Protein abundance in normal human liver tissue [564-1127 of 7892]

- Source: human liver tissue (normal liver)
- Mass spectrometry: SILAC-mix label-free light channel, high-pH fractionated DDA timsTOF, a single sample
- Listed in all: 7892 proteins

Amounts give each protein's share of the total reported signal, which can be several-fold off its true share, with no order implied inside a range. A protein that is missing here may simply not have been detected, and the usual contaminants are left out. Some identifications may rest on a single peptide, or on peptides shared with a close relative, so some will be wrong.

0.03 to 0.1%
symbol	description
ACLY	ATP-citrate synthase
AK1	Adenylate kinase isoenzyme 1
AP2A2	AP-2 complex subunit alpha-2
CYP4A11	Cytochrome P450 4A11
ECHDC3	Enoyl-CoA hydratase domain-containing protein 3, mitochondrial
FAHD1	Oxaloacetate tautomerase FAHD1, mitochondrial
HSD11B1	11-beta-hydroxysteroid dehydrogenase 1
ITIH2	Inter-alpha-trypsin inhibitor heavy chain H2
NHERF1	Na(+)/H(+) exchange regulatory cofactor NHE-RF1
NOL9	Polynucleotide 5'-hydroxyl-kinase NOL9
PSAP	Prosaposin
SARDH	Sarcosine dehydrogenase, mitochondrial
SCCPDH	Saccharopine dehydrogenase-like oxidoreductase
SORBS2	Sorbin and SH3 domain-containing protein 2
TMED10	Transmembrane emp24 domain-containing protein 10
TOMM70	Mitochondrial import receptor subunit TOM70
YWHAG	14-3-3 protein gamma

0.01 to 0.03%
symbol	protein
A1BG	Alpha-1B-glycoprotein
AADAC	Arylacetamide deacetylase
ABCA6	ATP-binding cassette sub-family A member 6
ABHD10	Palmitoyl-protein thioesterase ABHD10, mitochondrial
ABHD14B	Putative protein-lysine deacylase ABHD14B
ACACA	Acetyl-CoA carboxylase 1
ACOT13	Acyl-coenzyme A thioesterase 13
ACOT2	Acyl-coenzyme A thioesterase 2, mitochondrial
ACSF2	Medium-chain acyl-CoA ligase ACSF2, mitochondrial
ACSL4	Long-chain-fatty-acid--CoA ligase 4
ACSM3	Acyl-coenzyme A synthetase ACSM3, mitochondrial
ACSM5	Acyl-coenzyme A synthetase ACSM5, mitochondrial
ACTR2	Actin-related protein 2
ADD1	Alpha-adducin
ADH7	All-trans-retinol dehydrogenase [NAD(+)] ADH7
ADHFE1	Hydroxyacid-oxoacid transhydrogenase, mitochondrial
ADK	Adenosine kinase
ADSL	Adenylosuccinate lyase
AFDN	Afadin
AFM	Afamin
AGMAT	Guanidino acid hydrolase, mitochondrial
AGXT2	Alanine--glyoxylate aminotransferase 2, mitochondrial
AHSG	Alpha-2-HS-glycoprotein
AIMP1	Aminoacyl tRNA synthase complex-interacting multifunctional protein 1
AK3	GTP:AMP phosphotransferase AK3, mitochondrial
AK4	Adenylate kinase 4, mitochondrial
AKR1C1	Aldo-keto reductase family 1 member C1
AKR1C4	Aldo-keto reductase family 1 member C4
AMT	Aminomethyltransferase, mitochondrial
ANPEP	Aminopeptidase N
ANXA11	Annexin A11
ANXA3	Annexin A3
ANXA7	Annexin A7
AP2M1	AP-2 complex subunit mu
APEH	Acylamino-acid-releasing enzyme
APEX1	DNA repair nuclease/redox regulator APEX1
APOA2	Apolipoprotein A-II
APOA4	Apolipoprotein A-IV
APOC1	Apolipoprotein C-I
APOD	Apolipoprotein D
ARCN1	Coatomer subunit delta
ARF1	ADP-ribosylation factor 1
ARF6	ADP-ribosylation factor 6
ARPC1A	Actin-related protein 2/3 complex subunit 1A
ARPC1B	Actin-related protein 2/3 complex subunit 1B
ARPC2	Actin-related protein 2/3 complex subunit 2
ARPC4	Actin-related protein 2/3 complex subunit 4
ARPC5	Actin-related protein 2/3 complex subunit 5
ASAH1	Acid ceramidase
ASMTL	Probable bifunctional dTTP/UTP pyrophosphatase/methyltransferase protein
ATP1B1	Sodium/potassium-transporting ATPase subunit beta-1
ATP5MG	ATP synthase F(0) complex subunit g, mitochondrial
ATP6V1A	V-type proton ATPase catalytic subunit A
ATP6V1B2	V-type proton ATPase subunit B, brain isoform
BAAT	Bile acid-CoA:amino acid N-acyltransferase
BCAP31	B-cell receptor-associated protein 31
BCKDHA	2-oxoisovalerate dehydrogenase subunit alpha, mitochondrial
BDH2	Dehydrogenase/reductase SDR family member 6
BLVRB	Flavin reductase (NADPH)
BPI	Bactericidal permeability-increasing protein
BPNT1	3'(2'),5'-bisphosphate nucleotidase 1
C1QBP	Complement component 1 Q subcomponent-binding protein, mitochondrial
C6	Complement component C6
C9	Complement component C9
CACYBP	Calcyclin-binding protein
CAMK2D	Calcium/calmodulin-dependent protein kinase type II subunit delta
CAPG	Macrophage-capping protein
CAPN1	Calpain-1 catalytic subunit
CAPZA2	F-actin-capping protein subunit alpha-2
CAST	Calpastatin
CAVIN1	Caveolae-associated protein 1
CBR4	3-oxoacyl-[acyl-carrier-protein] reductase
CBS	Cystathionine beta-synthase
CBX3	Chromobox protein homolog 3
CDC37	Hsp90 co-chaperone Cdc37
CDK5RAP3	CDK5 regulatory subunit-associated protein 3
CGN	Cingulin
CHCHD3	MICOS complex subunit MIC19
CISD1	CDGSH iron-sulfur domain-containing protein 1
CISD2	CDGSH iron-sulfur domain-containing protein 2
CKAP5	Cytoskeleton-associated protein 5
CLEC4M	C-type lectin domain family 4 member M
CLIC4	Chloride intracellular channel protein 4
CMAS	N-acylneuraminate cytidylyltransferase
CNP	2',3'-cyclic-nucleotide 3'-phosphodiesterase
COBLL1	Cordon-bleu protein-like 1
COL1A1	Collagen alpha-1(I) chain
COL1A2	Collagen alpha-2(I) chain
COMT	Catechol O-methyltransferase
COPB2	Coatomer subunit beta'
COPG1	Coatomer subunit gamma-1
CORO1C	Coronin-1C
COTL1	Coactosin-like protein
COX4I1	Cytochrome c oxidase subunit 4 isoform 1, mitochondrial
COX5B	Cytochrome c oxidase subunit 5B, mitochondrial
COX7A2	Cytochrome c oxidase subunit 7A2, mitochondrial
CPNE3	Copine-3
CPPED1	Serine/threonine-protein phosphatase CPPED1
CRYL1	Lambda-crystallin homolog
CS	Citrate synthase, mitochondrial
CSE1L	Exportin-2
CSRP1	Cysteine and glycine-rich protein 1
CTNNB1	Catenin beta-1
CTNND1	Catenin delta-1
CTSB	Cathepsin B
CTSC	Dipeptidyl peptidase 1
CTSG	Cathepsin G
CYB5R1	NADH-cytochrome b5 reductase 1
CYC1	Cytochrome c1, heme protein, mitochondrial
CYCS	Cytochrome c
CYP1A2	Cytochrome P450 1A2
CYP27A1	Sterol 26-hydroxylase, mitochondrial
CYP2B6	Cytochrome P450 2B6
CYP2D6	Cytochrome P450 2D6
CYP3A5	Cytochrome P450 3A5
CYP51A1	Lanosterol 14-alpha demethylase
CYP8B1	7-alpha-hydroxycholest-4-en-3-one 12-alpha-hydroxylase
DARS1	Aspartate--tRNA ligase, cytoplasmic
DCTN1	Dynactin subunit 1
DCTN2	Dynactin subunit 2
DDAH2	Putative hydrolase DDAH2
DDB1	DNA damage-binding protein 1
DDI2	Protein DDI1 homolog 2
DDX1	ATP-dependent RNA helicase DDX1
DDX17	Probable ATP-dependent RNA helicase DDX17
DDX39B	Spliceosome RNA helicase DDX39B
DDX5	Probable ATP-dependent RNA helicase DDX5
DHCR24	Delta(24)-sterol reductase
DHRS1	Dehydrogenase/reductase SDR family member 1
DHRS7	Dehydrogenase/reductase SDR family member 7
DHTKD1	2-oxoadipate dehydrogenase complex component E1
DHX9	ATP-dependent RNA helicase A
DIAPH1	Protein diaphanous homolog 1
DLAT	Dihydrolipoyllysine-residue acetyltransferase component of pyruvate dehydrogenase complex, mitochondrial
DNAJB9	DnaJ homolog subfamily B member 9
DNM2	Dynamin-2
DPYD	Dihydropyrimidine dehydrogenase [NADP(+)]
DPYSL3	Dihydropyrimidinase-related protein 3
DSTN	Destrin
DYSF	Dysferlin
EBP	3-beta-hydroxysteroid-Delta(8),Delta(7)-isomerase
ECHDC1	Ethylmalonyl-CoA decarboxylase
ECPAS	Proteasome adapter and scaffold protein ECM29
EEF1D	Elongation factor 1-delta
EEF1G	Elongation factor 1-gamma
EFHD2	EF-hand domain-containing protein D2
EFTUD2	116 kDa U5 small nuclear ribonucleoprotein component
EHD2	EH domain-containing protein 2
EHD3	EH domain-containing protein 3
EIF2S2	Eukaryotic translation initiation factor 2 subunit 2
EIF2S3	Eukaryotic translation initiation factor 2 subunit 3
EIF3A	Eukaryotic translation initiation factor 3 subunit A
EIF3C	Eukaryotic translation initiation factor 3 subunit C
EIF3L	Eukaryotic translation initiation factor 3 subunit L
EIF4A1	Eukaryotic initiation factor 4A-I
EIF4G1	Eukaryotic translation initiation factor 4 gamma 1
EIF5	Eukaryotic translation initiation factor 5
EIF5A	Eukaryotic translation initiation factor 5A-1
ELN	Elastin
EMC2	ER membrane protein complex subunit 2
EML4	Echinoderm microtubule-associated protein-like 4
ENTPD5	Nucleoside diphosphate phosphatase ENTPD5
EPB41	Protein 4.1
EPB41L2	Band 4.1-like protein 2
ERAP1	Endoplasmic reticulum aminopeptidase 1
ERLIN1	Erlin-1
ERO1A	ERO1-like protein alpha
ERP44	Endoplasmic reticulum resident protein 44
ESYT1	Extended synaptotagmin-1
EZR	Ezrin
FAHD2A	Oxaloacetate tautomerase FAHD2A, mitochondrial
FAM114A1	Protein NOXP20
FAM120A	Constitutive coactivator of PPAR-gamma-like protein 1
FAM162A	Protein FAM162A
FAU	Ubiquitin-like FUBI-ribosomal protein eS30 fusion protein
FBL	rRNA 2'-O-methyltransferase fibrillarin
FBLN1	Fibulin-1
FBP2	Fructose-1,6-bisphosphatase isozyme 2
FDXR	NADPH:adrenodoxin oxidoreductase, mitochondrial
FECH	Ferrochelatase, mitochondrial
FERMT2	Fermitin family homolog 2
FERMT3	Fermitin family homolog 3
FGGY	FGGY carbohydrate kinase domain-containing protein
FHL1	Four and a half LIM domains protein 1
FIS1	Mitochondrial fission 1 protein
FKBP3	Peptidyl-prolyl cis-trans isomerase FKBP3
FTH1	Ferritin heavy chain
FTL	Ferritin light chain
G6PD	Glucose-6-phosphate 1-dehydrogenase
GAA	Lysosomal alpha-glucosidase
GALE	UDP-glucose 4-epimerase
GALM	Galactose mutarotase
GAMT	Guanidinoacetate N-methyltransferase
GARS1	Glycine--tRNA ligase
GART	Trifunctional purine biosynthetic protein adenosine-3
GBP1	Guanylate-binding protein 1
GCDH	Glutaryl-CoA dehydrogenase, mitochondrial
GFPT1	Glutamine--fructose-6-phosphate aminotransferase [isomerizing] 1
GGH	Gamma-glutamyl hydrolase
GGT5	Glutathione hydrolase 5 proenzyme
GLUL	Glutamine synthetase
GNAI2	Guanine nucleotide-binding protein G(i) subunit alpha-2
GNB2	Guanine nucleotide-binding protein G(I)/G(S)/G(T) subunit beta-2
GNMT	Glycine N-methyltransferase
GNPNAT1	Glucosamine 6-phosphate N-acetyltransferase
GOLGB1	Golgin subfamily B member 1
GPHN	Gephyrin
GPX1	Glutathione peroxidase 1
GRPEL1	GrpE protein homolog 1, mitochondrial
GSR	Glutathione reductase, mitochondrial
GSS	Glutathione synthetase
GSTM3	Glutathione S-transferase Mu 3
GSTT1	Glutathione S-transferase theta-1
GSTZ1	Maleylacetoacetate isomerase
GUSB	Beta-glucuronidase
GYS2	Glycogen [starch] synthase, liver
H1-10	Histone H1.10
H2BC13	Histone H2B type 1-L
HARS1	Histidine--tRNA ligase, cytoplasmic
HIGD1A	HIG1 domain family member 1A, mitochondrial
HINT2	Adenosine 5'-monophosphoramidase HINT2
HLA-A	HLA class I histocompatibility antigen, A alpha chain
HMGB2	High mobility group protein B2
HMGCS1	Hydroxymethylglutaryl-CoA synthase, cytoplasmic
HMGN2	Non-histone chromosomal protein HMG-17
HNRNPA1	Heterogeneous nuclear ribonucleoprotein A1
HNRNPA3	Heterogeneous nuclear ribonucleoprotein A3
HNRNPDL	Heterogeneous nuclear ribonucleoprotein D-like
HNRNPF	Heterogeneous nuclear ribonucleoprotein F
HNRNPH1	Heterogeneous nuclear ribonucleoprotein H
HNRNPL	Heterogeneous nuclear ribonucleoprotein L
HPGD	15-hydroxyprostaglandin dehydrogenase [NAD(+)]
HPRT1	Hypoxanthine-guanine phosphoribosyltransferase
HPX	Hemopexin
HRG	Histidine-rich glycoprotein
HSD17B11	Estradiol 17-beta-dehydrogenase 11
HSD17B12	Very-long-chain 3-oxoacyl-CoA reductase
HSD17B2	17-beta-hydroxysteroid dehydrogenase type 2
HSD17B6	17-beta-hydroxysteroid dehydrogenase type 6
HSPA4	Heat shock 70 kDa protein 4
HUWE1	E3 ubiquitin-protein ligase HUWE1
IGHG3	Immunoglobulin heavy constant gamma 3
ILF2	Interleukin enhancer-binding factor 2
ILF3	Interleukin enhancer-binding factor 3
ILK	Scaffold protein ILK
IMPDH2	Inosine-5'-monophosphate dehydrogenase 2
IPO5	Importin-5
ISOC2	Isochorismatase domain-containing protein 2
ITGA1	Integrin alpha-1
ITGB2	Integrin beta-2
ITIH1	Inter-alpha-trypsin inhibitor heavy chain H1
ITPR2	Inositol 1,4,5-trisphosphate-gated calcium channel ITPR2
JUP	Junction plakoglobin
KARS1	Lysine--tRNA ligase
KHDRBS1	KH domain-containing, RNA-binding, signal transduction-associated protein 1
KHK	Ketohexokinase
KHSRP	Far upstream element-binding protein 2
KNG1	Kininogen-1
KPNB1	Importin subunit beta-1
KYNU	Kynureninase
LACTB	Serine beta-lactamase-like protein LACTB, mitochondrial
LACTB2	Endoribonuclease LACTB2
LAMA5	Laminin subunit alpha-5
LAMB2	Laminin subunit beta-2
LAMC1	Laminin subunit gamma-1
LASP1	LIM and SH3 domain protein 1
LDHD	Probable D-lactate dehydrogenase, mitochondrial
LETM1	Mitochondrial proton/calcium exchanger protein
LMAN1	Protein ERGIC-53
LPP	Lipoma-preferred partner
LRP1	Prolow-density lipoprotein receptor-related protein 1
LYPLA1	Acyl-protein thioesterase 1
MANF	Mesencephalic astrocyte-derived neurotrophic factor
MAP2K1	Dual specificity mitogen-activated protein kinase kinase 1
MAP4	Microtubule-associated protein 4
MAP4K4	Mitogen-activated protein kinase kinase kinase kinase 4
MAPK1	Mitogen-activated protein kinase 1
MATR3	Matrin-3
MB21D2	Nucleotidyltransferase MB21D2
MIA3	Transport and Golgi organization protein 1 homolog
MLEC	Malectin
MLYCD	Malonyl-CoA decarboxylase, mitochondrial
MMAA	Methylmalonic aciduria type A protein, mitochondrial
MMAB	Corrinoid adenosyltransferase MMAB
MMP9	Matrix metalloproteinase-9
MPC2	Mitochondrial pyruvate carrier 2
MPDU1	Mannose-P-dolichol utilization defect 1 protein
MPI	Mannose-6-phosphate isomerase
MTCH2	Mitochondrial carrier homolog 2
MTPN	Myotrophin
MVK	Mevalonate kinase
MVP	Major vault protein
MYDGF	Myeloid-derived growth factor
MYH14	Myosin-14
MYL12B	Myosin regulatory light chain 12B
MYLK	Myosin light chain kinase, smooth muscle
MYO18A	Unconventional myosin-XVIIIa
MYO6	Unconventional myosin-VI
NACA	Nascent polypeptide-associated complex subunit alpha, muscle-specific form
NANS	N-acetylneuraminate-9-phosphate synthase
NAPA	Alpha-soluble NSF attachment protein
NAPRT	Nicotinate phosphoribosyltransferase
NDRG2	Protein NDRG2
NDUFA9	NADH dehydrogenase [ubiquinone] 1 alpha subcomplex subunit 9, mitochondrial
NDUFV1	NADH dehydrogenase [ubiquinone] flavoprotein 1, mitochondrial
NDUFV2	NADH dehydrogenase [ubiquinone] flavoprotein 2, mitochondrial
NME2	Nucleoside diphosphate kinase B
NONO	Non-POU domain-containing octamer-binding protein
NOP56	Nucleolar protein 56
NOP58	Nucleolar protein 58
NPEPPS	Puromycin-sensitive aminopeptidase
NQO2	Ribosyldihydronicotinamide dehydrogenase [quinone]
NSF	Vesicle-fusing ATPase
NSFL1C	NSFL1 cofactor p47
NUCB1	Nucleobindin-1
NUDT5	ADP-sugar pyrophosphatase
OCIAD1	OCIA domain-containing protein 1
OGDH	2-oxoglutarate dehydrogenase complex component E1
OGN	Mimecan
OLA1	Obg-like ATPase 1
OPA1	Dynamin-like GTPase OPA1, mitochondrial
ORM1	Alpha-1-acid glycoprotein 1
PA2G4	Proliferation-associated protein 2G4
PABPC4	Polyadenylate-binding protein 4
PAK2	Serine/threonine-protein kinase PAK 2
PALD1	Paladin
PALM3	Paralemmin-3
PARVA	Alpha-parvin
PCBP2	Poly(rC)-binding protein 2
PCK1	Phosphoenolpyruvate carboxykinase, cytosolic [GTP]
PCYOX1	Prenylcysteine oxidase 1
PCYT2	Ethanolamine-phosphate cytidylyltransferase
PDAP1	28 kDa heat- and acid-stable phosphoprotein
PDLIM1	PDZ and LIM domain protein 1
PDLIM5	PDZ and LIM domain protein 5
PDZK1	Na(+)/H(+) exchange regulatory cofactor NHE-RF3
PGLS	6-phosphogluconolactonase
PGM2	Phosphopentomutase
PHB1	Prohibitin 1
PHKB	Phosphorylase b kinase regulatory subunit beta
PLIN2	Perilipin-2
PLIN3	Perilipin-3
PLPBP	Pyridoxal phosphate homeostasis protein
PNPO	Pyridoxine-5'-phosphate oxidase
POFUT1	GDP-fucose protein O-fucosyltransferase 1
PON1	Serum paraoxonase/arylesterase 1
PON3	Serum paraoxonase/lactonase 3
POTEF	POTE ankyrin domain family member F
POTEJ	POTE ankyrin domain family member J
PPA1	Inorganic pyrophosphatase
PPP1CA	Serine/threonine-protein phosphatase PP1-alpha catalytic subunit
PPP1R7	Protein phosphatase 1 regulatory subunit 7
PPP2R1A	Serine/threonine-protein phosphatase 2A 65 kDa regulatory subunit A alpha isoform
PRELP	Prolargin
PRKAA1	5'-AMP-activated protein kinase catalytic subunit alpha-1
PRKACA	cAMP-dependent protein kinase catalytic subunit alpha
PRKAG1	5'-AMP-activated protein kinase subunit gamma-1
PRKAR1A	cAMP-dependent protein kinase type I-alpha regulatory subunit
PRKAR2A	cAMP-dependent protein kinase type II-alpha regulatory subunit
PROS1	Vitamin K-dependent protein S
PRPF8	Pre-mRNA-processing-splicing factor 8
PRPS1	Ribose-phosphate pyrophosphokinase 1
PSMA2	Proteasome subunit alpha type-2
PSMA3	Proteasome subunit alpha type-3
PSMA4	Proteasome subunit alpha type-4
PSMA5	Proteasome subunit alpha type-5
PSMA6	Proteasome subunit alpha type-6
PSMB1	Proteasome subunit beta type-1
PSMB2	Proteasome subunit beta type-2
PSMB3	Proteasome subunit beta type-3
PSMC1	26S proteasome regulatory subunit 4
PSMC2	26S proteasome regulatory subunit 7
PSMC3	26S proteasome regulatory subunit 6A
PSMC4	26S proteasome regulatory subunit 6B
PSMC5	26S proteasome regulatory subunit 8
PSMC6	26S proteasome regulatory subunit 10B
PSMD1	26S proteasome non-ATPase regulatory subunit 1
PSMD11	26S proteasome non-ATPase regulatory subunit 11
PSMD12	26S proteasome non-ATPase regulatory subunit 12
PSMD13	26S proteasome non-ATPase regulatory subunit 13
PSMD2	26S proteasome non-ATPase regulatory subunit 2
PSMD3	26S proteasome non-ATPase regulatory subunit 3
PSMD4	26S proteasome non-ATPase regulatory subunit 4
PSMD5	26S proteasome non-ATPase regulatory subunit 5
PTPA	Serine/threonine-protein phosphatase 2A activator
PTPN6	Tyrosine-protein phosphatase non-receptor type 6
PURA	Transcriptional activator protein Pur-alpha
QARS1	Glutamine--tRNA ligase
RAB11B	Ras-related protein Rab-11B
RAB1B	Ras-related protein Rab-1B
RAB2A	Ras-related protein Rab-2A
RAB7A	Ras-related protein Rab-7a
RAB8A	Ras-related protein Rab-8A
RAC1	Ras-related C3 botulinum toxin substrate 1
RACK1	Small ribosomal subunit protein RACK1
RAD23B	UV excision repair protein RAD23 homolog B
RAI14	Ankycorbin
RALY	RNA-binding protein Raly
RANBP1	Ran-specific GTPase-activating protein
RANBP2	E3 SUMO-protein ligase RanBP2
RAP1B	Ras-related protein Rap-1b
RBMX	RNA-binding motif protein, X chromosome
RBP4	Retinol-binding protein 4
RDH11	Retinol dehydrogenase 11
RFC2	Replication factor C subunit 2
RMDN2	Regulator of microtubule dynamics protein 2
RNH1	Ribonuclease inhibitor
RNPEP	Aminopeptidase B
RPL10	Large ribosomal subunit protein uL16
RPL11	Large ribosomal subunit protein uL5
RPL12	Large ribosomal subunit protein uL11
RPL13	Large ribosomal subunit protein eL13
RPL13A	Large ribosomal subunit protein uL13
RPL14	Large ribosomal subunit protein eL14
RPL18A	Large ribosomal subunit protein eL20
RPL23	Large ribosomal subunit protein uL14
RPL26	Large ribosomal subunit protein uL24
RPL27	Large ribosomal subunit protein eL27
RPL28	Large ribosomal subunit protein eL28
RPL29	Large ribosomal subunit protein eL29
RPL32	Large ribosomal subunit protein eL32
RPL34	Large ribosomal subunit protein eL34
RPL35	Large ribosomal subunit protein uL29
RPL38	Large ribosomal subunit protein eL38
RPL8	Large ribosomal subunit protein uL2
RPL9	Large ribosomal subunit protein uL6
RPS11	Small ribosomal subunit protein uS17
RPS12	Small ribosomal subunit protein eS12
RPS13	Small ribosomal subunit protein uS15
RPS16	Small ribosomal subunit protein uS9
RPS18	Small ribosomal subunit protein uS13
RPS19	Small ribosomal subunit protein eS19
RPS2	Small ribosomal subunit protein uS5
RPS20	Small ribosomal subunit protein uS10
RPS23	Small ribosomal subunit protein uS12
RPS25	Small ribosomal subunit protein eS25
RPS29	Small ribosomal subunit protein uS14
RPS5	Small ribosomal subunit protein uS7
RPS6	Small ribosomal subunit protein eS6
RPS7	Small ribosomal subunit protein eS7
RPS9	Small ribosomal subunit protein uS4
RPSA	Small ribosomal subunit protein uS2
RSU1	Ras suppressor protein 1
RTCB	RNA-splicing ligase RtcB homolog
S100A10	Protein S100-A10
S100A4	Protein S100-A4
SAT2	Thialysine N-epsilon-acetyltransferase
SBDS	Ribosome maturation protein SBDS
SCFD1	Sec1 family domain-containing protein 1
SCLY	Selenocysteine lyase
SEC14L2	SEC14-like protein 2
SEC22B	Vesicle-trafficking protein SEC22b
SEC24C	Protein transport protein Sec24C
SEC24D	Protein transport protein Sec24D
SEC31A	Protein transport protein Sec31A
SEPTIN11	Septin-11
SEPTIN2	Septin-2
SEPTIN9	Septin-9
SERBP1	SERPINE1 mRNA-binding protein 1
SERPINB6	Serpin B6
SERPINB9	Serpin B9
SERPIND1	Heparin cofactor 2
SERPING1	Plasma protease C1 inhibitor
SET	Protein SET
SF3A1	Splicing factor 3A subunit 1
SF3B1	Splicing factor 3B subunit 1
SF3B2	Splicing factor 3B subunit 2
SLC25A1	Tricarboxylate transport protein, mitochondrial
SLC25A10	Mitochondrial dicarboxylate carrier
SLC25A11	Mitochondrial 2-oxoglutarate/malate carrier protein
SLC25A3	Solute carrier family 25 member 3
SMC1A	Structural maintenance of chromosomes protein 1A
SMC3	Structural maintenance of chromosomes protein 3
SNCA	Alpha-synuclein
SNRNP200	U5 small nuclear ribonucleoprotein 200 kDa helicase
SNTB1	Beta-1-syntrophin
SNX2	Sorting nexin-2
SNX5	Sorting nexin-5
SNX6	Sorting nexin-6
SORBS1	Sorbin and SH3 domain-containing protein 1
SPAG9	C-Jun-amino-terminal kinase-interacting protein 4
SPRYD4	SPRY domain-containing protein 4
SPTBN2	Spectrin beta chain, non-erythrocytic 2
SQOR	Sulfide:quinone oxidoreductase, mitochondrial
SRPRA	Signal recognition particle receptor subunit alpha
SRPRB	Signal recognition particle receptor subunit beta
STAT1	Signal transducer and activator of transcription 1-alpha/beta
STAT3	Signal transducer and activator of transcription 3
STEAP3	Metalloreductase STEAP3
STMN1	Stathmin
STOML2	Stomatin-like protein 2, mitochondrial
STXBP5	Syntaxin-binding protein 5
TAGLN2	Transgelin-2
TARS1	Threonine--tRNA ligase 1, cytoplasmic
TECR	Very-long-chain enoyl-CoA reductase
TFG	Protein TFG
THBS1	Thrombospondin-1
THNSL1	Threonine synthase-like 1
TJP1	Tight junction protein 1
TJP2	Tight junction protein 2
TLN2	Talin-2
TMED9	Transmembrane emp24 domain-containing protein 9
TMOD3	Tropomodulin-3
TMSB4X	Thymosin beta-4
TNC	Tenascin
TNS1	Tensin-1
TOP1	DNA topoisomerase 1
TPM1	Tropomyosin alpha-1 chain
TPM3	Tropomyosin alpha-3 chain
TPMT	Thiopurine S-methyltransferase
TPT1	Translationally-controlled tumor protein
TRAP1	Heat shock protein 75 kDa, mitochondrial
TRIM28	Transcription intermediary factor 1-beta
TSN	Translin
TTC38	Tetratricopeptide repeat protein 38
TUBA1C	Tubulin alpha-1C chain
TUBB2A	Tubulin beta-2A chain
TXNDC5	Thioredoxin domain-containing protein 5
TXNRD2	Thioredoxin reductase 2, mitochondrial
TYMP	Thymidine phosphorylase
UBE2L3	Ubiquitin-conjugating enzyme E2 L3
UBE2N	Ubiquitin-conjugating enzyme E2 N
UBR4	E3 ubiquitin-protein ligase UBR4
UGGT1	UDP-glucose:glycoprotein glucosyltransferase 1
UGT1A4	UDP-glucuronosyltransferase 1A4
UGT2B4	UDP-glucuronosyltransferase 2B4
UQCRFS1	Cytochrome b-c1 complex subunit Rieske, mitochondrial
UROC1	Urocanate hydratase
USP5	Ubiquitin carboxyl-terminal hydrolase 5
USP9X	Ubiquitin carboxyl-terminal hydrolase 9X
UTRN	Utrophin
VAPA	Vesicle-associated membrane protein-associated protein A
VARS1	Valine--tRNA ligase
VAT1	Synaptic vesicle membrane protein VAT-1 homolog
VDAC2	Non-selective voltage-gated ion channel VDAC2
VDAC3	Non-selective voltage-gated ion channel VDAC3
VIL1	Villin-1
VPS13C	Intermembrane lipid transfer protein VPS13C
VPS35	Vacuolar protein sorting-associated protein 35
VWA8	von Willebrand factor A domain-containing protein 8
VWF	von Willebrand factor
XDH	Xanthine dehydrogenase/oxidase
XPO1	Exportin-1
XYLB	Xylulose kinase
YARS1	Tyrosine--tRNA ligase, cytoplasmic
YWHAH	14-3-3 protein eta
YWHAQ	14-3-3 protein theta